**APZ42_021682 EH domain-containing protein 2, Daphnia magna [A0A0P5B0F6]**

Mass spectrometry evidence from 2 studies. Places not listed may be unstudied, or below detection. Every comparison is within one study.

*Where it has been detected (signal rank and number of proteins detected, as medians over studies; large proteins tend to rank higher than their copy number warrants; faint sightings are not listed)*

* gut	no. 710 of 5000 (1 study)
* whole body	no. 920 of 4400 (1 study)
* whole organism	no. 740 of 2300 (1 study)